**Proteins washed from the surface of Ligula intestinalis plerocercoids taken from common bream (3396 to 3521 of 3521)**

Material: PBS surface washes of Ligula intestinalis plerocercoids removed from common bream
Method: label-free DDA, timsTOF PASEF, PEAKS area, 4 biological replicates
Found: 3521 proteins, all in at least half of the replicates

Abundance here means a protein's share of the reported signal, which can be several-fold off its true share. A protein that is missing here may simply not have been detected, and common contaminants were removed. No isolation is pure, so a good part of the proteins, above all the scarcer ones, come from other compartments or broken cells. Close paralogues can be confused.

rank	gene	protein name	matched species	share (ppm)	seen in
3396	SSLN_LOCUS12808	Importin N-terminal domain-containing protein	Schistocephalus solidus	2.1	2/4
3397	DILT_LOCUS13744	COP9 signalosome complex subunit 4	Dibothriocephalus latus	2.1	2/4
3398	STK39	non-specific serine/threonine protein kinase	Schistocephalus solidus	2.1	2/4
3399	DILT_LOCUS281	ATP-dependent RNA helicase	Dibothriocephalus latus	2.1	2/4
3400	R3I93_017775	Signal transducer and activator of transcription	Phoxinus phoxinus	2.1	2/4
3401	MCOS_LOCUS3004	Beta'-coat protein	Mesocestoides corti	2.1	2/4
3402	A0A5K3FPG1	Beta'-coat protein	Mesocestoides corti	2.1	2/4
3403	R3I93_018187	Nuclear protein localization protein 4 homolog	Phoxinus phoxinus	2.1	2/4
3404	DILT_LOCUS6093	PCI domain-containing protein	Dibothriocephalus latus	2.1	2/4
3405	HNAJ_LOCUS9403	ABC transporter E family member 2	Rodentolepis nana	2	2/4
3406	HDID_LOCUS3800	ATP-binding cassette sub-family E member 1	Hymenolepis diminuta	2	2/4
3407	R3I93_022503	Guanine nucleotide-binding protein G(I) subunit alpha-1	Phoxinus phoxinus	2	2/4
3408	AK2	Adenylate kinase 2, mitochondrial	Phoxinus phoxinus	2	2/4
3409	DILT_LOCUS7718	CBS domain-containing protein	Dibothriocephalus latus	2	2/4
3410	R3I93_001683	ENTH domain-containing protein	Phoxinus phoxinus	2	2/4
3411	TTAC_LOCUS175	SH3 domain-containing protein	Hydatigena taeniaeformis	2	2/4
3412	DILT_LOCUS14213	Fibronectin type-III domain-containing protein	Dibothriocephalus latus	2	2/4
3413	DILT_LOCUS2854	BAR domain-containing protein	Dibothriocephalus latus	2	2/4
3414	DILT_LOCUS5219	Eukaryotic translation initiation factor 3 subunit C	Dibothriocephalus latus	2	2/4
3415	DDAH1	Dimethylargininase	Schistocephalus solidus	2	2/4
3416	R3I93_000316	Pyruvate carboxylase	Phoxinus phoxinus	1.9	2/4
3417	DILT_LOCUS12606	ATP-citrate synthase/succinyl-CoA ligase C-terminal domain-containing protein	Dibothriocephalus latus	1.9	2/4
3418	K7X0S7	Succinate--CoA ligase	Spirometra erinaceieuropaei	1.9	2/4
3419	DILT_LOCUS6831	Uncharacterized protein	Dibothriocephalus latus	1.9	2/4
3420	DILT_LOCUS9077	Peptidase M1 leukotriene A4 hydrolase/aminopeptidase C-terminal domain-containing protein	Dibothriocephalus latus	1.9	2/4
3421	DILT_LOCUS6031	Rho GDP-dissociation inhibitor 1	Dibothriocephalus latus	1.9	2/4
3422	LYAG	Lysosomal alpha-glucosidase	Schistocephalus solidus	1.9	2/4
3423	SSLN_LOCUS6901	P-type domain-containing protein	Schistocephalus solidus	1.9	2/4
3424	R3I93_005132	Collagen alpha-3(VI) chain	Phoxinus phoxinus	1.9	2/4
3425	DILT_LOCUS3347	Desmoplakin SH3 domain-containing protein	Dibothriocephalus latus	1.9	2/4
3426	SSLN_LOCUS7969	LIM zinc-binding domain-containing protein	Schistocephalus solidus	1.8	2/4
3427	R3I93_005708	Importin N-terminal domain-containing protein	Phoxinus phoxinus	1.8	2/4
3428	R3I93_011111	Achaete scute target 1	Phoxinus phoxinus	1.8	2/4
3429	EmuJ_000292700	phosphoenolpyruvate carboxykinase (GTP)	Echinococcus multilocularis	1.8	2/4
3430	EGR_07484	phosphoenolpyruvate carboxykinase (GTP)	Echinococcus granulosus	1.8	2/4
3431	I3NX80	phosphoenolpyruvate carboxykinase (GTP)	Echinococcus multilocularis	1.8	2/4
3432	I3NX81	phosphoenolpyruvate carboxykinase (GTP)	Echinococcus granulosus	1.8	2/4
3433	SSLN_LOCUS18027	Actin	Schistocephalus solidus	1.8	2/4
3434	R3I93_013566	Myosin IF	Phoxinus phoxinus	1.8	2/4
3435	DILT_LOCUS406	Dipeptidylpeptidase IV N-terminal domain-containing protein	Dibothriocephalus latus	1.8	2/4
3436	R3I93_002538	Ras-related protein Rab-35	Phoxinus phoxinus	1.8	2/4
3437	DILT_LOCUS2083	UDP-glucose 4-epimerase	Dibothriocephalus latus	1.8	2/4
3438	R3I93_019483	ADP-ribosylation factor-like protein 1	Phoxinus phoxinus	1.7	2/4
3439	R3I93_002570	14-3-3 domain-containing protein	Phoxinus phoxinus	1.7	2/4
3440	RTCB	RNA-splicing ligase RtcB homolog	Phoxinus phoxinus	1.7	2/4
3441	A0A068Y2X8	Eukaryotic translation initiation factor 2 subunit 1	Echinococcus multilocularis	1.7	2/4
3442	A0A5K3ETF0	Eukaryotic translation initiation factor 2 subunit 1	Mesocestoides corti	1.7	2/4
3443	TASK_LOCUS3347	Eukaryotic translation initiation factor 2 subunit 1	Taenia asiatica	1.7	2/4
3444	EGR_02841	Eukaryotic translation initiation factor 2 subunit 1	Echinococcus granulosus	1.7	2/4
3445	TR114559	Serine/threonine-protein phosphatase 6 regulatory subunit 3	Schistocephalus solidus	1.7	2/4
3446	DILT_LOCUS7764	Serine/threonine-protein phosphatase 4 regulatory subunit 3-like central domain-containing protein	Dibothriocephalus latus	1.7	2/4
3447	R3I93_012160	Chloride intracellular channel protein	Phoxinus phoxinus	1.7	2/4
3448	R3I93_012803	RRM domain-containing protein	Phoxinus phoxinus	1.6	2/4
3449	DILT_LOCUS3763	Phosphomannomutase	Dibothriocephalus latus	1.6	2/4
3450	R3I93_019176	Activating signal cointegrator 1 complex subunit 3	Phoxinus phoxinus	1.6	2/4
3451	DILT_LOCUS7737	Aminoacyl-tRNA synthetase class Ia domain-containing protein	Dibothriocephalus latus	1.6	2/4
3452	R3I93_014492	Calcium-transporting ATPase	Phoxinus phoxinus	1.6	2/4
3453	R3I93_016152	Casein kinase II subunit beta	Phoxinus phoxinus	1.6	2/4
3454	DILT_LOCUS15636	ERAP1-like C-terminal domain-containing protein	Dibothriocephalus latus	1.6	2/4
3455	DILT_LOCUS18422	Uncharacterized protein	Dibothriocephalus latus	1.6	2/4
3456	R3I93_021364	Serine/threonine-protein phosphatase 2A 55 kDa regulatory subunit B	Phoxinus phoxinus	1.6	2/4
3457	TR104665	Basement membrane-specific heparan sulfate proteoglycan core protein	Schistocephalus solidus	1.6	2/4
3458	DILT_LOCUS18715	ubiquitinyl hydrolase 1	Dibothriocephalus latus	1.6	2/4
3459	DILT_LOCUS6193	alanine--tRNA ligase	Dibothriocephalus latus	1.6	2/4
3460	SSLN_LOCUS14186	Aldedh domain-containing protein	Schistocephalus solidus	1.5	2/4
3461	R3I93_001736	Guanine nucleotide-binding protein subunit alpha-13	Phoxinus phoxinus	1.5	2/4
3462	R3I93_021043	interstitial collagenase	Phoxinus phoxinus	1.5	2/4
3463	R3I93_006172	Acidic leucine-rich nuclear phosphoprotein 32 family member	Phoxinus phoxinus	1.5	2/4
3464	R3I93_003083	Calcium-transporting ATPase	Phoxinus phoxinus	1.5	2/4
3465	DILT_LOCUS2011	omega-amidase	Dibothriocephalus latus	1.5	2/4
3466	SSLN_LOCUS230	Tubulin beta chain	Schistocephalus solidus	1.5	2/4
3467	TR119418	Fibrillar collagen NC1 domain-containing protein	Schistocephalus solidus	1.4	2/4
3468	SSLN_LOCUS13779	Fibrillar collagen NC1 domain-containing protein	Schistocephalus solidus	1.4	2/4
3469	R3I93_005290	ubiquitinyl hydrolase 1	Phoxinus phoxinus	1.4	2/4
3470	R3I93_007964	Guanine nucleotide-binding protein G(o) subunit alpha	Phoxinus phoxinus	1.4	2/4
3471	R3I93_022036	Serine/threonine-protein kinase OSR1	Phoxinus phoxinus	1.4	2/4
3472	R3I93_005027	Poly [ADP-ribose] polymerase	Phoxinus phoxinus	1.4	2/4
3473	R3I93_016515	Flotillin	Phoxinus phoxinus	1.4	2/4
3474	R3I93_012844	Ras-related protein Rab-4	Phoxinus phoxinus	1.4	2/4
3475	R3I93_003964	Ras-related protein Rab-4	Phoxinus phoxinus	1.4	2/4
3476	SSLN_LOCUS12020	Carbonic anhydrase	Schistocephalus solidus	1.3	2/4
3477	CAH2	Carbonic anhydrase	Schistocephalus solidus	1.3	2/4
3478	DILT_LOCUS2229	Carbonic anhydrase	Dibothriocephalus latus	1.3	2/4
3479	DILT_LOCUS11108	Carbonic anhydrase	Dibothriocephalus latus	1.3	2/4
3480	A0A183T6C2	Carbonic anhydrase	Schistocephalus solidus	1.3	2/4
3481	R3I93_000355	Aspartate aminotransferase	Phoxinus phoxinus	1.3	2/4
3482	R3I93_020742	EGF-like domain-containing protein	Phoxinus phoxinus	1.3	2/4
3483	KINH	Kinesin heavy chain	Schistocephalus solidus	1.2	2/4
3484	R3I93_002034	116 kDa U5 small nuclear ribonucleoprotein component	Phoxinus phoxinus	1.2	2/4
3485	EFTUD2	116 kDa U5 small nuclear ribonucleoprotein component	Pimephales promelas	1.2	2/4
3486	TASK_LOCUS5829	Calponin-homology (CH) domain-containing protein	Taenia asiatica	1.2	2/4
3487	EgrG_000997550	Programmed cell death 6 interacting protein	Echinococcus granulosus	1.2	2/4
3488	EmuJ_000997550	Programmed cell death 6 interacting protein	Echinococcus multilocularis	1.2	2/4
3489	R3I93_018179	calcium/calmodulin-dependent protein kinase	Phoxinus phoxinus	1.1	2/4
3490	R3I93_022694	Carbonic anhydrase	Phoxinus phoxinus	1.1	2/4
3491	R3I93_011390	Signal recognition particle 14 kDa protein	Phoxinus phoxinus	1	2/4
3492	R3I93_011076	HTH La-type RNA-binding domain-containing protein	Phoxinus phoxinus	1	2/4
3493	R3I93_014253	small monomeric GTPase	Phoxinus phoxinus	1	2/4
3494	R3I93_017310	Calpain-2 catalytic subunit	Phoxinus phoxinus	1	2/4
3495	DILT_LOCUS8527	Filamin	Dibothriocephalus latus	1	2/4
3496	R3I93_015544	Calcium binding protein 39, like 1	Phoxinus phoxinus	0.97	2/4
3497	DILT_LOCUS10588	Dynein light chain	Dibothriocephalus latus	0.96	2/4
3498	R3I93_017832	Uncharacterized protein	Phoxinus phoxinus	0.96	2/4
3499	R3I93_020918	calcium/calmodulin-dependent protein kinase	Phoxinus phoxinus	0.96	2/4
3500	R3I93_010999	Importin N-terminal domain-containing protein	Phoxinus phoxinus	0.95	2/4
3501	R3I93_022656	ACTSB protein	Phoxinus phoxinus	0.95	2/4
3502	WMSIL1_LOCUS3484	Lysine--tRNA ligase	Hymenolepis diminuta	0.94	2/4
3503	A0A0R3SW37	Lysine--tRNA ligase	Hymenolepis diminuta	0.94	2/4
3504	HDID_LOCUS9851	Lysine--tRNA ligase	Hymenolepis diminuta	0.94	2/4
3505	R3I93_010532	Methionine--tRNA ligase, cytoplasmic	Phoxinus phoxinus	0.9	2/4
3506	R3I93_003847	26S proteasome non-ATPase regulatory subunit 2	Phoxinus phoxinus	0.89	2/4
3507	DILT_LOCUS3313	ADP-ribosylation factor 6	Dibothriocephalus latus	0.89	2/4
3508	DILT_LOCUS5452	Fibronectin type-III domain-containing protein	Dibothriocephalus latus	0.81	2/4
3509	R3I93_009279	Myosin IE	Phoxinus phoxinus	0.77	2/4
3510	R3I93_007762	Dual specificity mitogen-activated protein kinase kinase 2	Phoxinus phoxinus	0.71	2/4
3511	DILT_LOCUS8634	Ig-like domain-containing protein	Dibothriocephalus latus	0.68	2/4
3512	I6SPG3	Tubulin beta chain	Spirometra erinaceieuropaei	0.68	2/4
3513	R3I93_009748	Myosin heavy chain 11	Phoxinus phoxinus	0.66	2/4
3514	RIR2	Ribonucleoside-diphosphate reductase subunit M2	Schistocephalus solidus	0.64	2/4
3515	SSLN_LOCUS8679	Ribonucleoside-diphosphate reductase subunit M2	Schistocephalus solidus	0.64	2/4
3516	DILT_LOCUS15025	Uncharacterized protein	Dibothriocephalus latus	0.64	2/4
3517	SSLN_LOCUS8838	Uncharacterized protein	Schistocephalus solidus	0.64	2/4
3518	Ef-1a	Elongation factor 1-a	Proteocephalus perplexus	0.62	2/4
3519	R3I93_010270	Actin-related protein 2/3 complex subunit 4	Phoxinus phoxinus	0.54	2/4
3520	R3I93_008235	von Willebrand factor	Phoxinus phoxinus	0.52	2/4
3521	R3I93_002358	mitogen-activated protein kinase kinase	Phoxinus phoxinus	0.37	2/4